Semaphorin 3G (Sema3g) in Rattus norvegicus [F1LNH0]

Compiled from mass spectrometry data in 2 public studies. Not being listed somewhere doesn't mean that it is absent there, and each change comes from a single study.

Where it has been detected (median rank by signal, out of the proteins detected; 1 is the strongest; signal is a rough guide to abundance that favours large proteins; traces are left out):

  cerebrospinal fluid  rank 490 of 990 (1 study)
  glomerulus  rank 1700 of 6200 (1 study)

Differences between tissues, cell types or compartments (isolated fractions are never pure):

  tubules vs glomeruli, after ex vivo perifusion [Rattus norvegicus]: 23x lower (n=3)